PE 38:8

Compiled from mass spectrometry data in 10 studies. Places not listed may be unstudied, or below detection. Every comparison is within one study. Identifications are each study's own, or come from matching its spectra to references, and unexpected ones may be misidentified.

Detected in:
• liver (Mus musculus) | 3 studies
• skeletal muscle (Mus musculus) | 2 studies
• BT-549 cells (Homo sapiens) | 1 study
• brain organoids (Homo sapiens) | 1 study
• kidney (Mus musculus) | 1 study
• lung (Mus musculus) | 1 study
• lung (Mus musculus with Mycobacterium tuberculosis) | 1 study
• mPDAC1 cells (Mus musculus) | 1 study
• pancreatic cancer cells (Mus musculus) | 1 study
• brain (Mus musculus) | 1 study

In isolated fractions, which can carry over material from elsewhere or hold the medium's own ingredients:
• skeletal muscle, mitochondria (Mus musculus) | 1 study

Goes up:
• eleostearic acid (25 µM, 8 h) vs vehicle, both with non-targeting siRNA — human BT-549 breast cancer cells — 23x (n=3)
• eleostearic acid (25 µM, 8 h) vs vehicle, both with ACSL1 siRNA — human BT-549 breast cancer cells — 41x (n=3)
• lipid-depleted vs lipid-replete serum, in RPMI — KrasG12D; Trp53-null mouse pancreatic ductal adenocarcinoma cells (mPDAC1) cultured in RPMI-1640 — 4.7x (n=3)
• lipid-depleted vs lipid-replete serum, in TIFM — KrasG12D; Trp53-null mouse pancreatic ductal adenocarcinoma cells (mPDAC1) cultured in TIFM — 4.4x (n=3)
• lipid-depleted vs lipid-replete serum, in TIFM + arginine — KrasG12D; Trp53-null mouse pancreatic ductal adenocarcinoma cells (mPDAC1) cultured in TIFM supplemented with 1.149 mM arginine — 3.3x (n=3)

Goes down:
• aged (112 weeks) vs young (8 weeks) — liver of male C57BL/6J mice — 2.4x (n=5)
• alpha-eleostearic acid (50 uM, 24 h) vs vehicle, in RPMI — mouse pancreatic ductal adenocarcinoma mPDAC1 cells cultured in RPMI — 1.6x (n=3)
• alpha-eleostearic acid (50 uM, 24 h) vs vehicle, in TIFM plus arginine — mouse pancreatic ductal adenocarcinoma mPDAC1 cells cultured in TIFM supplemented with arginine (1.149 mM) — 1.6x (n=3)